# AP2 domain transcription factor AP2-FG, putative (PF3D7_1317200), Plasmodium falciparum

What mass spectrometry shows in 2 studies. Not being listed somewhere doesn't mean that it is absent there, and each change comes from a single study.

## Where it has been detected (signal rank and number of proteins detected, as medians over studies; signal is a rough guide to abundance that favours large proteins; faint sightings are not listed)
- gametocytes  rank 120 of 4300 (1 study)
- cultured cells  rank 1400 of 4100 (1 study)
- asexual blood stage (Plasmodium falciparum with Homo sapiens)  rank 3800 of 5900 (1 study)

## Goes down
- GD1 knockout vs wild type, day 5 — Plasmodium falciparum gametocytes in cultured human red blood cells — 2.1× (n=5)